Title: Protein changes in imatinib-resistant versus parental human K562 leukemia cells (1 to 396 of 1586)

Imatinib inhibits BCR-ABL, the fusion kinase behind chronic myeloid leukemia. A resistant K562 subline was selected over six months of rising imatinib doses and is also cross-resistant to dasatinib and ponatinib. Both lines were grown without drug before the comparison, and the study links the resistance to the RNA-binding protein LIN28A, which blocks let-7 microRNAs.

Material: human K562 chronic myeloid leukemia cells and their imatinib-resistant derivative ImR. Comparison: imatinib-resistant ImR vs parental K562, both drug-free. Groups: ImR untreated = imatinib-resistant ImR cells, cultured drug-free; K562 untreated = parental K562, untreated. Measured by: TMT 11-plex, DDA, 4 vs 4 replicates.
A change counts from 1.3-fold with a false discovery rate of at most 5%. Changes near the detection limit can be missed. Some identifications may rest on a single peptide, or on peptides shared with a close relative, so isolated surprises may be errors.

Of 7275 proteins compared, 797 were higher and 789 lower in “ImR untreated” than in “K562 untreated”.

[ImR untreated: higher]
Symbol,Name,Fold change
ENAH,Protein enabled homolog,12-fold
NTS,Neurotensin/neuromedin N,11-fold
AKR1B15,Aldo-keto reductase family 1 member B15,10-fold
HPGD,15-hydroxyprostaglandin dehydrogenase [NAD(+)],10-fold
HMGA2,High mobility group protein HMGI-C,9.4-fold
ZNF521,Zinc finger protein 521,7.6-fold
SNCA,Alpha-synuclein,7.5-fold
TMOD2,Tropomodulin-2,7.2-fold
PLA2G2D,Group IID secretory phospholipase A2,6.9-fold
ABCB11,Bile salt export pump,6.7-fold
RBIS,Ribosomal biogenesis factor,6.5-fold
AASS,"Alpha-aminoadipic semialdehyde synthase, mitochondrial",6.3-fold
GPX1,Glutathione peroxidase 1,6.3-fold
TFPI2,Tissue factor pathway inhibitor 2,6.2-fold
MCRIP2,MAPK regulated corepressor interacting protein 2,6.1-fold
ACSS3,"Acyl-CoA synthetase short-chain family member 3, mitochondrial",6-fold
PALM2AKAP2,PALM2-AKAP2 fusion protein,5.8-fold
RTN1,Reticulon-1,5.6-fold
CAV1,Caveolin-1,5.5-fold
MYEF2,Myelin expression factor 2,5.4-fold
TPD52,Tumor protein D52,5.3-fold
MRPL17,Large ribosomal subunit protein bL17m,5.1-fold
UBE2E2,Ubiquitin-conjugating enzyme E2 E2,5-fold
CA1,Carbonic anhydrase 1,5-fold
CCN1,CCN family member 1,4.8-fold
TAF10,Transcription initiation factor TFIID subunit 10,4.7-fold
NRGN,Neurogranin,4.7-fold
CAV2,Caveolin-2,4.6-fold
SLC16A7,Monocarboxylate transporter 2,4.5-fold
GBP4,Guanylate-binding protein 4,4.5-fold
SARG,Specifically androgen-regulated gene protein,4.3-fold
NID1,Nidogen-1,4.2-fold
F13A1,Coagulation factor XIII A chain,4.1-fold
CD36,Platelet glycoprotein 4,4.1-fold
BZW1,eIF5-mimic protein 2,4-fold
IL13RA2,Interleukin-13 receptor subunit alpha-2,4-fold
HABP2,Factor VII-activating protease,3.9-fold
TIMP3,Metalloproteinase inhibitor 3,3.7-fold
CA3,Carbonic anhydrase 3,3.6-fold
STC1,Stanniocalcin-1,3.6-fold
CD44,CD44 antigen,3.6-fold
GPX3,Glutathione peroxidase 3,3.6-fold
FABP6,Gastrotropin,3.6-fold
LIN28A,Protein lin-28 homolog A,3.6-fold
ITGA2B,Integrin alpha-IIb,3.5-fold
ATG4A,Cysteine protease ATG4A,3.5-fold
FERMT2,Fermitin family homolog 2,3.5-fold
NDUFAF4,NADH dehydrogenase [ubiquinone] 1 alpha subcomplex assembly factor 4,3.5-fold
MAGEB16,Melanoma-associated antigen B16,3.5-fold
ABCB1,ATP-dependent translocase ABCB1,3.5-fold
GBP5,Guanylate-binding protein 5,3.4-fold
PEA15,Astrocytic phosphoprotein PEA-15,3.4-fold
EEF1AKMT1,EEF1A lysine methyltransferase 1,3.4-fold
SULT1E1,Sulfotransferase 1E1,3.4-fold
FKBP10,Peptidyl-prolyl cis-trans isomerase FKBP10,3.4-fold
RDH10,Retinol dehydrogenase 10,3.3-fold
FHL1,Four and a half LIM domains protein 1,3.3-fold
MRPS6,Small ribosomal subunit protein bS6m,3.3-fold
OLFML3,Olfactomedin-like protein 3,3.3-fold
APOE,Apolipoprotein E,3.3-fold
RGN,Regucalcin,3.3-fold
RASAL2,Ras GTPase-activating protein nGAP,3.3-fold
FAM210B,"Protein FAM210B, mitochondrial",3.2-fold
MRPS15,Small ribosomal subunit protein uS15m,3.2-fold
DPM3,Dolichol-phosphate mannosyltransferase subunit 3,3.2-fold
CA2,Carbonic anhydrase 2,3.1-fold
EHD3,EH domain-containing protein 3,3.1-fold
CISD2,CDGSH iron-sulfur domain-containing protein 2,3.1-fold
STOML2,"Stomatin-like protein 2, mitochondrial",3.1-fold
MRPS10,Small ribosomal subunit protein uS10m,3-fold
FXN,"Frataxin, mitochondrial",3-fold
TMEM11,"Transmembrane protein 11, mitochondrial",3-fold
TFPI,Tissue factor pathway inhibitor,3-fold
ULK3,Serine/threonine-protein kinase ULK3,3-fold
AMMECR1,Nuclear protein AMMECR1,2.9-fold
UBE2F,NEDD8-conjugating enzyme UBE2F,2.9-fold
PHB2,Prohibitin-2,2.9-fold
HDDC2,5'-deoxynucleotidase HDDC2,2.9-fold
TRHDE,Thyrotropin-releasing hormone-degrading ectoenzyme,2.8-fold
NNMT,Nicotinamide N-methyltransferase,2.8-fold
TENT5C,Terminal nucleotidyltransferase 5C,2.8-fold
ACSL4,Long-chain-fatty-acid--CoA ligase 4,2.8-fold
ALDH7A1,Alpha-aminoadipic semialdehyde dehydrogenase,2.7-fold
GLTP,Glycolipid transfer protein,2.7-fold
SYTL4,Synaptotagmin-like protein 4,2.7-fold
LZTFL1,Leucine zipper transcription factor-like protein 1,2.7-fold
MGST1,Microsomal glutathione S-transferase 1,2.7-fold
SLC44A1,Choline transporter-like protein 1,2.7-fold
SEC11C,Signal peptidase complex catalytic subunit SEC11C,2.7-fold
VAV2,Guanine nucleotide exchange factor VAV2,2.7-fold
C4BPA,C4b-binding protein alpha chain,2.7-fold
EIF3M,Eukaryotic translation initiation factor 3 subunit M,2.6-fold
NRP1,Neuropilin-1,2.6-fold
INPP1,Inositol polyphosphate 1-phosphatase,2.6-fold
ITGB3,Integrin beta-3,2.6-fold
EEF1E1,Eukaryotic translation elongation factor 1 epsilon-1,2.6-fold
RWDD4,RWD domain-containing protein 4,2.6-fold
TFB2M,"Dimethyladenosine transferase 2, mitochondrial",2.6-fold
RAP1GDS1,Rap1 GTPase-GDP dissociation stimulator 1,2.6-fold
DDA1,DET1- and DDB1-associated protein 1,2.6-fold
THBS1,Thrombospondin-1,2.6-fold
MRPL44,Large ribosomal subunit protein mL44,2.6-fold
PFKFB2,"6-phosphofructo-2-kinase/fructose-2,6-bisphosphatase 2",2.6-fold
MT2A,Metallothionein-2,2.6-fold
TOR3A,Torsin-3A,2.6-fold
COMMD3,COMM domain-containing protein 3,2.5-fold
PGM1,Phosphoglucomutase-1,2.5-fold
MRPS27,Small ribosomal subunit protein mS27,2.5-fold
LTBP1,Latent-transforming growth factor beta-binding protein 1,2.5-fold
CDC23,Cell division cycle protein 23 homolog,2.5-fold
CPB2,Carboxypeptidase B2,2.5-fold
ZFPL1,Zinc finger protein-like 1,2.5-fold
CD9,CD9 antigen,2.5-fold
PLPP1,Phospholipid phosphatase 1,2.4-fold
PPIC,Peptidyl-prolyl cis-trans isomerase C,2.4-fold
ITGA4,Integrin alpha-4,2.4-fold
NDUFA3,NADH dehydrogenase [ubiquinone] 1 alpha subcomplex subunit 3,2.4-fold
MRPL12,Large ribosomal subunit protein bL12m,2.4-fold
HGF,Hepatocyte growth factor,2.4-fold
MRPL28,Large ribosomal subunit protein bL28m,2.4-fold
LRP12,Low-density lipoprotein receptor-related protein 12,2.4-fold
SLC16A10,Monocarboxylate transporter 10,2.4-fold
MAIP1,"m-AAA protease-interacting protein 1, mitochondrial",2.4-fold
DDAH1,"N(G),N(G)-dimethylarginine dimethylaminohydrolase 1",2.4-fold
MTAP,S-methyl-5'-thioadenosine phosphorylase,2.3-fold
GLT8D1,Glycosyltransferase 8 domain-containing protein 1,2.3-fold
CETN3,Centrin-3,2.3-fold
DPCD,Protein DPCD,2.3-fold
WARS2,"Tryptophan--tRNA ligase, mitochondrial",2.3-fold
ATXN10,Ataxin-10,2.3-fold
TSEN15,tRNA-splicing endonuclease subunit Sen15,2.3-fold
CFAP20,Cilia- and flagella-associated protein 20,2.3-fold
PPFIBP1,Liprin-beta-1,2.3-fold
PLA2G4A,Cytosolic phospholipase A2,2.3-fold
SLC38A2,Sodium-coupled neutral amino acid symporter 2,2.3-fold
PFN2,Profilin-2,2.3-fold
GPD1L,Glycerol-3-phosphate dehydrogenase 1-like protein,2.3-fold
AAMP,Angio-associated migratory cell protein,2.2-fold
VGF,Neurosecretory protein VGF,2.2-fold
AKR1C1,Aldo-keto reductase family 1 member C1,2.2-fold
DLST,"Dihydrolipoyllysine-residue succinyltransferase component of 2-oxoglutarate dehydrogenase complex, mitochondrial",2.2-fold
MYD88,Myeloid differentiation primary response protein MyD88,2.2-fold
ARL2,ADP-ribosylation factor-like protein 2,2.2-fold
GNPNAT1,Glucosamine 6-phosphate N-acetyltransferase,2.2-fold
UQCR10,Cytochrome b-c1 complex subunit 9,2.2-fold
EPHB6,Ephrin type-B receptor 6,2.2-fold
OAT,"Ornithine aminotransferase, mitochondrial",2.2-fold
UAP1,UDP-N-acetylhexosamine pyrophosphorylase,2.2-fold
ATP5PO,"ATP synthase peripheral stalk subunit OSCP, mitochondrial",2.2-fold
COLEC10,Collectin-10,2.2-fold
ECI2,Enoyl-CoA delta isomerase 2,2.2-fold
DPM1,Dolichol-phosphate mannosyltransferase subunit 1,2.2-fold
RIN1,Ras and Rab interactor 1,2.2-fold
TATDN3,Deoxyribonuclease TATDN3,2.2-fold
OSBPL6,Oxysterol-binding protein-related protein 6,2.2-fold
NME7,Nucleoside diphosphate kinase homolog 7,2.2-fold
PHB1,Prohibitin 1,2.2-fold
GDF15,Growth/differentiation factor 15,2.2-fold
NAT2,Arylamine N-acetyltransferase 2,2.2-fold
DSTN,Destrin,2.2-fold
TADA1,Transcriptional adapter 1,2.2-fold
EXD2,Exonuclease 3'-5' domain-containing protein 2,2.1-fold
POLR3F,DNA-directed RNA polymerase III subunit RPC6,2.1-fold
PIWIL4,Piwi-like protein 4,2.1-fold
CYB561A3,Lysosomal membrane ascorbate-dependent ferrireductase CYB561A3,2.1-fold
ACAD11,Acyl-CoA dehydrogenase family member 11,2.1-fold
LPA,Apolipoprotein(a),2.1-fold
ZFP36L1,mRNA decay activator protein ZFP36L1,2.1-fold
RINT1,RAD50-interacting protein 1,2.1-fold
NDUFA5,NADH dehydrogenase [ubiquinone] 1 alpha subcomplex subunit 5,2.1-fold
NAT9,Alpha/beta-tubulin-N-acetyltransferase 9,2.1-fold
TMEM231,Transmembrane protein 231,2.1-fold
GK,Glycerol kinase,2.1-fold
TBRG4,FAST kinase domain-containing protein 4,2.1-fold
GSTK1,Glutathione S-transferase kappa 1,2.1-fold
RPLP1,Large ribosomal subunit protein P1,2.1-fold
BMP1,Bone morphogenetic protein 1,2.1-fold
LRRC4B,Leucine-rich repeat-containing protein 4B,2.1-fold
GABARAP,Gamma-aminobutyric acid receptor-associated protein,2.1-fold
FSD1,Fibronectin type III and SPRY domain-containing protein 1,2.1-fold
GPD2,"Glycerol-3-phosphate dehydrogenase, mitochondrial",2.1-fold
S100A6,Protein S100-A6,2.1-fold
ASS1,Argininosuccinate synthase,2.1-fold
ZFP1,Zinc finger protein 1 homolog,2.1-fold
SMAD1,Mothers against decapentaplegic homolog 1,2.1-fold
HSD17B12,Very-long-chain 3-oxoacyl-CoA reductase,2.1-fold
MGST3,"Glutathione S-transferase 3, mitochondrial",2.1-fold
FYN,Tyrosine-protein kinase Fyn,2.1-fold
PANK3,Pantothenate kinase 3,2-fold
BACC1,BPTF-associated chromatin complex component 1,2-fold
ZNF91,Zinc finger protein 91,2-fold
NDUFA7,NADH dehydrogenase [ubiquinone] 1 alpha subcomplex subunit 7,2-fold
IGFBP3,Insulin-like growth factor-binding protein 3,2-fold
PTGS1,Prostaglandin G/H synthase 1,2-fold
MRPL48,Large ribosomal subunit protein mL48,2-fold
ATP5MJ,"ATP synthase F(0) complex subunit j, mitochondrial",2-fold
CKM,Creatine kinase M-type,2-fold
C4A,Complement C4-A,2-fold

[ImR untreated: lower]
Gene,Protein name,Fold change
S100P,Protein S100-P,9.3-fold
LGALS9,Galectin-9,6.3-fold
SSX2,Protein SSX2,5.7-fold
H2BC1,Histone H2B type 1-A,5.4-fold
NEBL,Nebulette,4.9-fold
SOSTDC1,Sclerostin domain-containing protein 1,4.9-fold
TCN1,Transcobalamin-1,4.8-fold
LYSMD2,LysM and putative peptidoglycan-binding domain-containing protein 2,4.7-fold
VCX,Variable charge X-linked protein 1,4.6-fold
ARHGDIB,Rho GDP-dissociation inhibitor 2,4.2-fold
CD53,Leukocyte surface antigen CD53,3.9-fold
ALDH1A1,Aldehyde dehydrogenase 1A1,3.9-fold
CD99L2,CD99 antigen-like protein 2,3.9-fold
RCSD1,CapZ-interacting protein,3.8-fold
EPB41L1,Band 4.1-like protein 1,3.8-fold
MAGEA9,Melanoma-associated antigen 9,3.6-fold
MEIS1,Homeobox protein Meis1,3.5-fold
SNCG,Gamma-synuclein,3.5-fold
EPCAM,Epithelial cell adhesion molecule,3.4-fold
ITGAM,Integrin alpha-M,3.4-fold
FYB1,FYN-binding protein 1,3.3-fold
ICAM1,Intercellular adhesion molecule 1,3.3-fold
PLEK,Pleckstrin,3.3-fold
ACSM4,"Acyl-coenzyme A synthetase ACSM4, mitochondrial",3.3-fold
VIM,Vimentin,3.2-fold
ALDH1A2,Retinal dehydrogenase 2,3.2-fold
MUC1,Mucin-1,3.2-fold
LPCAT2,Lysophosphatidylcholine acyltransferase 2,3.2-fold
SPTBN1,"Spectrin beta chain, non-erythrocytic 1",3.1-fold
COTL1,Coactosin-like protein,3.1-fold
PECAM1,Platelet endothelial cell adhesion molecule,3.1-fold
IKZF1,DNA-binding protein Ikaros,3-fold
NMI,N-myc-interactor,3-fold
HRC,Sarcoplasmic reticulum histidine-rich calcium-binding protein,2.9-fold
CD33,Myeloid cell surface antigen CD33,2.9-fold
SEPTIN6,Septin-6,2.9-fold
CRTC3,CREB-regulated transcription coactivator 3,2.8-fold
BAIAP2L1,BAR/IMD domain-containing adapter protein 2-like 1,2.8-fold
BNIP3,BCL2/adenovirus E1B 19 kDa protein-interacting protein 3,2.8-fold
DMTN,Dematin,2.8-fold
EVI2B,Protein EVI2B,2.8-fold
SULT1A1,Sulfotransferase 1A1,2.8-fold
H2BC13,Histone H2B type 1-L,2.8-fold
CT47A1,Cancer/testis antigen 47A,2.7-fold
ACSM3,"Acyl-coenzyme A synthetase ACSM3, mitochondrial",2.7-fold
CTSS,Cathepsin S,2.7-fold
MAPRE3,Microtubule-associated protein RP/EB family member 3,2.7-fold
QPRT,Nicotinate-nucleotide pyrophosphorylase [carboxylating],2.7-fold
FMNL1,Formin-like protein 1,2.7-fold
FAH,Fumarylacetoacetase,2.6-fold
SORT1,Sortilin,2.6-fold
NOVA2,RNA-binding protein Nova-2,2.6-fold
CT45A10,Cancer/testis antigen family 45 member A10,2.6-fold
SPTAN1,"Spectrin alpha chain, non-erythrocytic 1",2.6-fold
TNFRSF8,Tumor necrosis factor receptor superfamily member 8,2.6-fold
RNASEL,2-5A-dependent ribonuclease,2.6-fold
IFI35,Interferon-induced 35 kDa protein,2.5-fold
ALDOC,Fructose-bisphosphate aldolase C,2.5-fold
ANPEP,Aminopeptidase N,2.5-fold
FNBP1,Formin-binding protein 1,2.5-fold
PRDX1,Peroxiredoxin-1,2.5-fold
CCDC158,Coiled-coil domain-containing protein 158,2.5-fold
CORO1A,Coronin-1A,2.4-fold
LAMP2,Lysosome-associated membrane glycoprotein 2,2.4-fold
ASRGL1,Isoaspartyl peptidase/L-asparaginase,2.4-fold
SLAMF6,SLAM family member 6,2.4-fold
ARHGAP19,Rho GTPase-activating protein 19,2.4-fold
GAB2,GRB2-associated-binding protein 2,2.4-fold
PTPN6,Tyrosine-protein phosphatase non-receptor type 6,2.4-fold
H1-5,Histone H1.5,2.3-fold
NCK2,Cytoplasmic protein NCK2,2.3-fold
CD84,SLAM family member 5,2.3-fold
VSIR,V-type immunoglobulin domain-containing suppressor of T-cell activation,2.3-fold
OSBP2,Oxysterol-binding protein 2,2.3-fold
CDCA7,Cell division cycle-associated protein 7,2.3-fold
EPPK1,Epiplakin,2.3-fold
SKAP2,Src kinase-associated phosphoprotein 2,2.3-fold
CTCFL,Transcriptional repressor CTCFL,2.3-fold
SEPTIN8,Septin-8,2.3-fold
SPN,Leukosialin,2.3-fold
PLCB2,"1-phosphatidylinositol 4,5-bisphosphate phosphodiesterase beta-2",2.3-fold
WIPF2,WAS/WASL-interacting protein family member 2,2.3-fold
NQO1,NAD(P)H dehydrogenase [quinone] 1,2.3-fold
SSX1,Protein SSX1,2.3-fold
ZFAND6,AN1-type zinc finger protein 6,2.3-fold
ZSCAN31,Zinc finger and SCAN domain-containing protein 31,2.3-fold
PRKCB,Protein kinase C beta type,2.2-fold
CTSH,Pro-cathepsin H,2.2-fold
TSPAN14,Tetraspanin-14,2.2-fold
H1-2,Histone H1.2,2.2-fold
GALM,Galactose mutarotase,2.2-fold
H1-3,Histone H1.3,2.2-fold
CMPK2,"UMP-CMP kinase 2, mitochondrial",2.2-fold
SMAP2,Stromal membrane-associated protein 2,2.2-fold
RNASET2,Ribonuclease T2,2.2-fold
MAGEA1,Melanoma-associated antigen 1,2.2-fold
CAPG,Macrophage-capping protein,2.2-fold
MAP1B,Microtubule-associated protein 1B,2.2-fold
APOBR,Apolipoprotein B receptor,2.2-fold
MAP1A,Microtubule-associated protein 1A,2.2-fold
ZC3H15,Zinc finger CCCH domain-containing protein 15,2.2-fold
ZNF24,Zinc finger protein 24,2.2-fold
HMGB3,High mobility group protein B3,2.1-fold
IQGAP1,Ras GTPase-activating-like protein IQGAP1,2.1-fold
SELPLG,P-selectin glycoprotein ligand 1,2.1-fold
H2BC26,Histone H2B type 3-B,2.1-fold
ZNF275,Zinc finger protein 275,2.1-fold
MEF2C,Myocyte-specific enhancer factor 2C,2.1-fold
GRAP2,GRB2-related adapter protein 2,2.1-fold
CYBA,Cytochrome b-245 light chain,2.1-fold
BLVRA,Biliverdin reductase A,2.1-fold
DNASE2,Deoxyribonuclease-2-alpha,2.1-fold
CD300A,CMRF35-like molecule 8,2.1-fold
IDH1,Isocitrate dehydrogenase [NADP] cytoplasmic,2.1-fold
UGP2,UTP--glucose-1-phosphate uridylyltransferase,2.1-fold
DNAJC8,DnaJ homolog subfamily C member 8,2.1-fold
MYO1F,Unconventional myosin-If,2.1-fold
LASP1,LIM and SH3 domain protein 1,2.1-fold
PDIA6,Protein disulfide-isomerase A6,2-fold
G6PD,Glucose-6-phosphate 1-dehydrogenase,2-fold
MVD,Diphosphomevalonate decarboxylase,2-fold
H1-4,Histone H1.4,2-fold
ZNRF2,E3 ubiquitin-protein ligase ZNRF2,2-fold
MESD,LRP chaperone MESD,2-fold
ADD3,Gamma-adducin,2-fold
CTSZ,Cathepsin Z,2-fold
NIBAN1,Protein Niban 1,2-fold
PKLR,Pyruvate kinase PKLR,2-fold
RETREG3,Reticulophagy regulator 3,2-fold
LRRC42,Leucine-rich repeat-containing protein 42,2-fold
HINT1,Adenosine 5'-monophosphoramidase HINT1,2-fold
SSB,Lupus La protein,2-fold
SHTN1,Shootin-1,2-fold
LYN,Tyrosine-protein kinase Lyn,2-fold
FAM50A,Protein FAM50A,2-fold
ALDOA,Fructose-bisphosphate aldolase A,2-fold
HNMT,Histamine N-methyltransferase,2-fold
HIP1,Huntingtin-interacting protein 1,2-fold
RABEP2,Rab GTPase-binding effector protein 2,2-fold
ADIPOR2,Adiponectin receptor protein 2,2-fold
MAPRE2,Microtubule-associated protein RP/EB family member 2,1.9-fold
PPM1H,Protein phosphatase 1H,1.9-fold
CCDC61,Centrosomal protein CCDC61,1.9-fold
FRMD8,FERM domain-containing protein 8,1.9-fold
ZNF618,Zinc finger protein 618,1.9-fold
HCLS1,Hematopoietic lineage cell-specific protein,1.9-fold
CCDC88A,Girdin,1.9-fold
MYO18A,Unconventional myosin-XVIIIa,1.9-fold
SRR,Serine racemase,1.9-fold
AIFM1,"Apoptosis-inducing factor 1, mitochondrial",1.9-fold
PLCD1,"1-phosphatidylinositol 4,5-bisphosphate phosphodiesterase delta-1",1.9-fold
RNF170,E3 ubiquitin-protein ligase RNF170,1.9-fold
ELF4,ETS-related transcription factor Elf-4,1.9-fold
CKAP2L,Cytoskeleton-associated protein 2-like,1.9-fold
IDH2,"Isocitrate dehydrogenase [NADP], mitochondrial",1.9-fold
EPB41,Protein 4.1,1.9-fold
CBX1,Chromobox protein homolog 1,1.9-fold
NEK3,Serine/threonine-protein kinase Nek3,1.9-fold
MINK1,Misshapen-like kinase 1,1.9-fold
ADD1,Alpha-adducin,1.9-fold
GGCT,Gamma-glutamylcyclotransferase,1.9-fold
TBC1D31,TBC1 domain family member 31,1.9-fold
LACTB,"Serine beta-lactamase-like protein LACTB, mitochondrial",1.9-fold
LENG9,Leukocyte receptor cluster member 9,1.9-fold
FGGY,FGGY carbohydrate kinase domain-containing protein,1.9-fold
SP3,Transcription factor Sp3,1.9-fold
GLIPR2,Golgi-associated plant pathogenesis-related protein 1,1.9-fold
PALM,Paralemmin-1,1.9-fold
HTATSF1,17S U2 SnRNP complex component HTATSF1,1.9-fold
ITGB2,Integrin beta-2,1.9-fold
AHNAK,Neuroblast differentiation-associated protein AHNAK,1.9-fold
KIF13A,Kinesin-like protein KIF13A,1.9-fold
MAGI1,"Membrane-associated guanylate kinase, WW and PDZ domain-containing protein 1",1.9-fold
RCN1,Reticulocalbin-1,1.8-fold
FEZ2,Fasciculation and elongation protein zeta-2,1.8-fold
RNF213,E3 ubiquitin-protein ligase RNF213,1.8-fold
PKM,Pyruvate kinase PKM,1.8-fold
TIPIN,TIMELESS-interacting protein,1.8-fold
KIAA0513,Uncharacterized protein KIAA0513,1.8-fold
OSTF1,Osteoclast-stimulating factor 1,1.8-fold
ANKMY2,Ankyrin repeat and MYND domain-containing protein 2,1.8-fold
RILP,Rab-interacting lysosomal protein,1.8-fold
CPT1A,"Carnitine O-palmitoyltransferase 1, liver isoform",1.8-fold
TECPR1,Tectonin beta-propeller repeat-containing protein 1,1.8-fold
ZSCAN25,Zinc finger and SCAN domain-containing protein 25,1.8-fold
CARD9,Caspase recruitment domain-containing protein 9,1.8-fold
NMNAT1,Nicotinamide/nicotinic acid mononucleotide adenylyltransferase 1,1.8-fold
SLC35F6,Solute carrier family 35 member F6,1.8-fold
FKBP9,Peptidyl-prolyl cis-trans isomerase FKBP9,1.8-fold
TANK,TRAF family member-associated NF-kappa-B activator,1.8-fold
NRDC,Nardilysin,1.8-fold
DNAJB4,DnaJ homolog subfamily B member 4,1.8-fold
BCAP31,B-cell receptor-associated protein 31,1.8-fold
PIR,Pirin,1.8-fold
GLCCI1,Glucocorticoid-induced transcript 1 protein,1.8-fold
BST2,Bone marrow stromal antigen 2,1.8-fold
ARHGAP4,Rho GTPase-activating protein 4,1.8-fold
BCL7C,B-cell CLL/lymphoma 7 protein family member C,1.8-fold

HMGA2, a classic let-7 target, is among the strongest increases, consistent with a LIN28A–let-7 axis. Leukocyte and adhesion proteins such as CD53, ARHGDIB, pleckstrin, ITGAM, ICAM1 and vimentin fall. The resistant cells come from a single long-term selection, so some differences may reflect drift of that subline rather than resistance itself.